== LNX2 – Ligand of Numb protein X 2 in Homo sapiens ==

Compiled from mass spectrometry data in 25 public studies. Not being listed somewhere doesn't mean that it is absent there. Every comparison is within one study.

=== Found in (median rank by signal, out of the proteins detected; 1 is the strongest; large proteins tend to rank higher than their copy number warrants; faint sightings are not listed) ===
prostate cancer organoids | rank 4400 of 7100 (1 study)
Flp-In 293 cells | rank 4700 of 7700 (1 study)
SW1463 cells | rank 5100 of 8600 (1 study)
HCT116 cells | rank 5100 of 8300 (1 study)
SW620 cells | rank 4600 of 6800 (1 study)
Huh7 cells | rank 5900 of 11000 (1 study)
PANC-1 cells | rank 5700 of 8500 (2 studies, 5600 to 5800)
LNCaP cells | rank 6200 of 8800 (1 study)
NCI-H660 cells | rank 6400 of 9500 (1 study)
D283 Med cells | rank 6600 of 9600 (1 study)
HEK293 cells | rank 7100 of 11000 (1 study)
SK-MEL-28 cells | rank 7200 of 11000 (1 study)

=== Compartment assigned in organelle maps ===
cytosol, including cytoskeleton | HCC827 cells, MCF7 cells, NCI-H322 cells
cytosol | HEK293 cells

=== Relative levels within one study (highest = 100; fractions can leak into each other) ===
stomach cancer cell lines 100, upper aerodigestive tract cancer cell lines 75, large intestine cancer cell lines 69, prostate cancer cell lines 69, down to thyroid cancer cells 37
HCC1419 cells 100, BT-20 cells 83, MCF7 cells 80, HCC1143 cells 76, down to MDA-MB-157 cells 46

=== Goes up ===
orthochromatic stage vs polychromatophilic stage [FACS-sorted erythroid cells from in vitro differentiation of human CD34+ hematopoietic stem and progenitor cells]: 2.3-fold (n=4)
10 mM FAC vs untreated [human Huh7 hepatoma cells]: 1.8-fold (n=4)
10 mM FAC with copper vs untreated [human Huh7 hepatoma cells]: 1.6-fold (n=4)
10 µM TBBPS vs DMSO (8 days) [in vitro differentiated human SGBS adipocytes]: 2-fold (n=4)
10 µM TCBPS vs DMSO (8 days) [in vitro differentiated human SGBS adipocytes]: 1.8-fold (n=4)

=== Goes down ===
miR-34a vs negative control siRNA [human HEK293T cells]: 1.3-fold (n=5)
Ngn2-induced neurons (18 days) vs hiPSCs [human hiPSC-derived Ngn2-induced neurons vs human hiPSCs]: 3.1-fold (n=2)
day 4 vs day 0 of neuronal differentiation [H9 human embryonic stem cells differentiating into induced neurons by NGN2 induction]: 1.8-fold (n=2)
day 6 vs day 0 of neuronal differentiation [H9 human embryonic stem cells differentiating into induced neurons by NGN2 induction]: 2.1-fold (n=2)
day 8 vs day 0 of neuronal differentiation [H9 human embryonic stem cells differentiating into induced neurons by NGN2 induction]: 2-fold (n=2)
day 10 vs day 0 of neuronal differentiation [H9 human embryonic stem cells differentiating into induced neurons by NGN2 induction]: 2-fold (n=2)
day 12 vs day 0 of neuronal differentiation [H9 human embryonic stem cells differentiating into induced neurons by NGN2 induction]: 2.2-fold (n=2)
iPSC-derived endothelial cells (day 21) vs undifferentiated iPSCs [human iPSC-derived endothelial cells vs human induced pluripotent stem cells]: 3.7-fold (n=3)
HSV-1 (MOI 1, 5 days) vs mock infection [human iPSC-derived (KOLF2.1J) neurons differentiated for 21 days]: 2.3-fold (n=3)
100 nM crenolanib vs DMSO control [extracellular vesicles secreted by human MOLM-14 acute myeloid leukemia cells]: 2.2-fold (n=3)
10 nM crenolanib plus 50 nM HPI-1 vs DMSO control [extracellular vesicles secreted by human MOLM-14 acute myeloid leukemia cells]: 1.9-fold (n=3)
PRLX-93936 (500 nM, 10 h) vs DMSO [human PANC-1 pancreatic cancer cells]: 2.1-fold (n=3)

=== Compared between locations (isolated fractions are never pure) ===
nucleus vs cytosol, resting cells [Homo sapiens CD4+ T cells]: 5.1-fold lower (n=3)
membrane/organelle fraction vs cytosol, resting cells [Homo sapiens CD4+ T cells]: 2.9-fold lower (n=3)

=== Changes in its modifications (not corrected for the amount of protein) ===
S175 phosphorylation (Q8N448): vvDD-IL2 vaccinia virus infection vs mock [human PANC-1 pancreatic carcinoma cells]: 1.4-fold higher (n=4)